ENTR1 (Endosome-associated-trafficking regulator 1), Homo sapiens

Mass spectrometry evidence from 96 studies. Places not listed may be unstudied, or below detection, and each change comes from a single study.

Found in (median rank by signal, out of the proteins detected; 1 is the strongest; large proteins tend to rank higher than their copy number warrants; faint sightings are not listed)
- blastocyst [#830 of 5800 (1 study)]
- hCMEC/D3 cells [#1000 of 3200 (1 study)]
- 2-cell embryo [#1700 of 6100 (1 study)]
- germinal vesicle oocytes [#1800 of 6000 (1 study)]
- sperm [#3500 of 6800 (2 studies, 3200 to 3700)]
- Flp-In 293 cells [#3900 of 7700 (1 study)]
- KM12L4a cells [#3400 of 5600 (1 study)]
- Flp-In T-REx 293 cells [#4100 of 8300 (1 study)]
- 1321N1 cells [#4800 of 11000 (1 study)]
- VCaP cells [#3900 of 7100 (1 study)]
- T-REx-293 cells [#3900 of 7100 (2 studies, 3300 to 4500)]
- MD55A3 cells [#4100 of 7700 (1 study)]
- SK-N-BE(2) cells [#4100 of 7600 (1 study)]
- cholangiocytes [#4200 of 7500 (1 study)]
- BT-549 cells [#4300 of 7500 (1 study)]
- RKO cells [#4100 of 7000 (1 study)]
- HEK293 Flp-In cells [#4500 of 8400 (1 study)]
- HEK293T cells [#4200 of 7200 (7 studies, 1600 to 4600)]
- LS1034 cells [#4500 of 7900 (1 study)]
- HEK293 cells [#4400 of 7600 (18 studies, middle half 3400 to 5100)]
- OVCAR-8 cells [#4300 of 6600 (1 study)]
- HAP1 cells [#4600 of 7500 (2 studies, 4000 to 5100)]
- LNCaP AI cells [#4400 of 6700 (1 study)]
- HT-1080 cells [#5100 of 8900 (1 study)]
- 1BR3-hTERT cells [#4800 of 7400 (1 study)]
- SW480 cells [#5200 of 8500 (1 study)]
- LS180 cells [#5900 of 11000 (1 study)]
- HCT116 cells [#5900 of 11000 (1 study)]
- mesenchymal stem cells [#4700 of 6800 (1 study)]
- DAOY cells [#4800 of 7000 (1 study)]
- PSN1 cells [#5400 of 8900 (1 study)]
- induced pluripotent stem cells [#4900 of 7100 (1 study)]
- Huh7 cells [#5500 of 9100 (2 studies, 4600 to 6400)]
- HaCaT cells [#5300 of 8400 (1 study)]
- SK-MEL-28 cells [#6000 of 11000 (1 study)]
- HT-29 cells [#5500 of 8300 (2 studies, 4400 to 6500)]
- MIA PaCa-2 cells [#5800 of 8600 (1 study)]
- MDA-MB-231 cells [#6200 of 9500 (2 studies, 5900 to 6500)]
- prostate cancer cells [#6500 of 9600 (1 study)]
- Merkel cell carcinoma xenograft tumor (Homo sapiens with Mus musculus) [#7100 of 11000 (1 study)]
- MDA-MB-468 cells [#7500 of 11000 (1 study)]

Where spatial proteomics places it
- centrosome [HEK293 cells]

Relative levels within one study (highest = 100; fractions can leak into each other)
- COG-LL-356h cells 100, TALL-104 cells 98, CCRF-SB cells 94, MHH-CALL-2 cells 87, down to BE-13 cells 26

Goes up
- cultured human cells | FBL knockdown vs scrambled control, 96 h | 1.3× (n=3)
- human HEK293 cells | FLAG-UPF3A overexpression vs wild type | quantified only in UPF3A overexpression (n=4)
- human HEK293 wild-type cells | hypoxia (1% O2, 1 week) vs normoxia (21% O2) | 1.8× (n=3)
- human jejunal enteroids derived from adult stem cells | basal-out suspension culture vs Matrigel culture, both in differentiation medium for 6 days | 2.5× (n=4)
- human JMSU1 bladder cancer cells | erdafitinib-resistant vs parental | 1.6× (n=3)
- human MCF7 breast cancer cells | long-term estrogen-deprived (LTED) vs parental, both serum-starved and unstimulated | 2× (n=3)
- human MCF7 breast cancer cells | tamoxifen-resistant (TAMR) vs parental, both serum-starved and unstimulated | 1.8× (n=3)
- human induced pluripotent stem cell-derived retinal pigment epithelium monolayers | 12 h after enzymatic dissociation vs undissociated monolayer | 1.3× (n=3)
- human WI-38 fibroblast cells | aging vs control | 1.4×

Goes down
- adrenal gland tissue from children | adrenocortical tumour vs normal adrenal tissue | 4.7× (n=32)
- human DLD-1 colorectal cancer cells | WEHI-092 (10 µM, 6 h) vs DMSO | 1.9× (n=5)
- human DLD-1 colorectal adenocarcinoma cells | WEHI-092 (6 h) vs DMSO | 1.9× (n=5)
- human HEK293T cells | chronic heat stress 39 °C for 1 day vs 37 °C, Hsp90β knockout | 2.1× (n=3)
- H9 human embryonic stem cells differentiating into induced neurons by NGN2 induction | day 1 vs day 0 of neuronal differentiation | 1.7× (n=2)
- H9 human embryonic stem cells differentiating into induced neurons by NGN2 induction | day 2 vs day 0 of neuronal differentiation | 2.2× (n=2)
- H9 human embryonic stem cells differentiating into induced neurons by NGN2 induction | day 4 vs day 0 of neuronal differentiation | 1.9× (n=2)
- H9 human embryonic stem cells differentiating into induced neurons by NGN2 induction | day 6 vs day 0 of neuronal differentiation | 1.9× (n=2); this study has 3 more such comparisons
- human iPSC-derived cells carrying doxycycline-inducible NGN2, cultured feeder-free | day 14 of neuronal induction vs undifferentiated iPSCs | quantified only in iPSC (n=3)
- human induced pluripotent stem cells 201B7 vs human dermal fibroblasts HDF1388 in culture | iPSC 201B7 vs parental dermal fibroblasts | 4× (n=3)
- human iPSC-derived cardiomyocytes | day 60 vs day 5 of maturation, wild type | quantified only in WT day 5 (n=3)
- human iPSC-derived cardiomyocytes | day 60 vs day 5 of maturation, cTnC D65A mutant | quantified only in D65A day 5 (n=3)
- human KOLF2.1J iPSCs differentiated into neurons in culture | day 3 of neuronal differentiation vs undifferentiated iPSCs | quantified only in day 0 (n=5)
- human Ff-I01 iPSCs differentiated into hepatocyte-like cells in 2D culture | day 9 of differentiation vs day 0 iPSCs | 1.5× (n=3)
- human Ff-I01 iPSCs differentiated into hepatocyte-like cells in 2D culture | day 11 of differentiation vs day 0 iPSCs | 1.5× (n=3)
- human LNCaP cells grown in charcoal-stripped serum medium | 10 nM R1881 vs ethanol vehicle | 2.1× (n=3)
- human LNCaP cells | compound T (48 h) vs DMSO | 1.5× (n=3)
- human MDA-MB-231 breast cancer cells | WEHI-092 (10 µM, 24 h) vs DMSO | 1.6× (n=5)
- human MDA-MB-231 breast cancer cells | WEHI-092 (10 µM, 24 h) vs DMSO | 1.6× (n=4)
- human MDA-MB-231 breast cancer cells | WEHI-092 (6 h) vs DMSO | 1.8× (n=5)
- human MDA-MB-231 breast cancer cells | WEHI-092 (24 h) vs DMSO | 1.6× (n=5)
- extracellular vesicles secreted by human MOLM-14 acute myeloid leukemia cells | 100 nM crenolanib vs DMSO control | 1.8× (n=3)
- extracellular vesicles secreted by human MOLM-14 acute myeloid leukemia cells | 10 nM crenolanib plus 50 nM HPI-1 vs DMSO control | 1.6× (n=3)
- human PC3 prostate cancer cells vs human RWPE-1 benign prostate epithelial cells | PC3 prostate cancer cells vs benign RWPE-1 cells, both in MEM | 1.6× (n=3)
- human PSN1 pancreatic cancer cells | JNJ-64619178 plus indisulam (96 h) vs DMSO | 1.7× (n=8)
- human ReNcell neural stem cells differentiated into neurons | day 3 vs day 0 of neuronal induction, 2D culture | 1.5× (n=2)
- human ReNcell neural stem cells differentiated into neurons | day 8 vs day 0 of neuronal induction, 2D culture | 1.4× (n=2)
- human SW1222 colorectal cancer cells | hypoxia vs normoxia, both at pH 6.4 | 2.2× (n=3)
- human VCaP prostate cancer cells after 2 days in hormone-deprived medium | 1 nM R1881 for 28 h vs DMSO | 1.6× (n=3)
- human VL-17A cells (HepG2 derivative overexpressing alcohol dehydrogenase and CYP2E1) | 100 mM ethanol for 48 h vs untreated | 1.8× (n=5)

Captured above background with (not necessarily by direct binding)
- anti-FLAG pull-downs from human 293GP cells | FLAG-RSK3 pull-down vs empty FLAG vector pull-down | quantified only in FLAG-RSK3 (n=3)
- BioID proximity-labeling pull-downs from human Flp-In T-REx 293 cells | BirA-ADAR1 p150 EAA mutant vs BirA-GFP, both interferon alpha 2a treated | quantified only in p150 EAA IFN (n=3)
- anti-FLAG pull-downs from human HCT116 colon cancer cells | FLAG-MAPK1 pull-down vs empty vector pull-down | 6× (n=6)
- anti-IGF2BP3 or control IgG immunoprecipitates from human HCT116 cells | anti-IGF2BP3 pull-down vs control IgG, DMSO vehicle | quantified only in IGF2BP3 DMSO (n=3)
- anti-IGF2BP3 or control IgG immunoprecipitates from human HCT116 cells | anti-IGF2BP3 pull-down vs control IgG, tunicamycin | quantified only in IGF2BP3 tunicamycin (n=3)
- anti-IGF2BP3 or control IgG immunoprecipitates from human HCT116 cells | anti-IGF2BP3 pull-down with RNase wash vs control IgG, DMSO vehicle | quantified only in IGF2BP3 DMSO RNase (n=3)
- GFP-Trap pull-downs from doxycycline-induced human Flp-In T-REx 293 cells | GFP-FIP200 pull-down vs GFP alone, complete medium | 15× (n=3)
- GFP-Trap pull-downs from doxycycline-induced human Flp-In T-REx 293 cells | GFP-FIP200 pull-down vs GFP alone, EBSS starvation for 2 h | 52× (n=3)
- APEX2 proximity-labelling streptavidin pull-downs from human HEK293 Flp-In T-REx cells | APEX2-ULK1 vs APEX2 alone, both with non-targeting siRNA | 3.5× (n=3)
- Strep affinity pull-downs from human HEK293T cells | TwinStrep-AMPK alpha1 pull-down vs vector control pull-down | quantified only in AMPK alpha1 bait (n=3)
- streptavidin pull-downs from human HEK293T cells transiently expressing BirA* fusion proteins | BirA*-PHF21A pull-down vs BirA*-NLS | quantified only in PHF21A bait (n=3)
- anti-GFP pull-downs from human HEK293T cells transiently expressing GFP-fusion proteins | GFP-TRIB3 pull-down vs GFP alone | 43× (n=3)
- anti-GFP pull-downs from human HEK293T cells transiently expressing GFP-fusion proteins | GFP-TRIB3 N-terminal deletion pull-down vs GFP alone | 24× (n=3)
- anti-GFP pull-downs from human HEK293T cells transiently expressing GFP-fusion proteins | GFP-TRIB3 C-terminal deletion pull-down vs GFP alone | 67× (n=3)
- streptavidin pull-downs of biotinylated proteins from human HEK293T cells | APEX2-HspB2 with equimolar HspB3 vs APEX2-NLS control | 3.8× (n=2)
- APEX2 proximity-labelling streptavidin pull-downs from human U2OS Flp-In T-REx cells expressing mitochondria-anchored FRB-FIS1 | APEX2-ULK1 wild type vs APEX2 alone, both tethered to mitochondria | 3.5× (n=3)
- APEX2 proximity-labelling streptavidin pull-downs from human U2OS Flp-In T-REx cells expressing mitochondria-anchored FRB-FIS1 | APEX2-ULK1-K46I vs APEX2 alone, both tethered to mitochondria | 4.9× (n=3)
- streptavidin pull-downs of biotinylated proteins from human U87-MG cells expressing doxycycline-induced MX2 constructs with TurboID | MX2-TurboID fusion vs TurboID released from MX2 (T2A control), both infected with HSV-1 | 8× (n=4)

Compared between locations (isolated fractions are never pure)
- extracellular vesicles from conditioned medium of human Jurkat cells | 100,000 g pellet vs 10,000 g pellet | 12× lower (n=3)

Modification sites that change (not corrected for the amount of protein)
- S18 phosphorylation (Q96C92): human BT-474 cells | 10% serum (10 min) vs untreated | 2.3× lower (n=4)
- S240 and/or S247 phosphorylation (Q96C92): differentiated human SGBS adipocytes at day 12 vs human SGBS preadipocytes | differentiated adipocytes (solvent) vs preadipocytes | 1.6× higher (n=4)
- S243 phosphorylation (Q96C92): human DLD-1 cells | 10% serum (10 min) vs untreated | 1.8× higher (n=4)
- S243 phosphorylation (Q96C92): human HaCaT cells | 10% serum (10 min) vs untreated | 2.1× higher (n=4)
- S243 phosphorylation (Q96C92): human ML-1 cells | 10% serum (10 min) vs untreated | 1.7× higher (n=4)
- S247 phosphorylation (Q96C92): human 5637 bladder cancer cells | hypoxia and glucose deprivation vs normoxia and glucose-replete | 2.1× lower (n=3)
- S247 phosphorylation (Q96C92): human SU-DHL-4 cells | additional 10% serum (10 min) vs untreated | 2.3× higher (n=4)
- S247 phosphorylation (Q96C92): human SW-480 colorectal adenocarcinoma cells | LB-100 (4 µM, 12 h) vs untreated | 1.7× lower (n=4)
- S435 phosphorylation (Q96C92): human pancreatic ductal adenocarcinoma cells | copanlisib plus subasumstat (24 h) vs vehicle control (24 h) | 1.9× higher (n=3)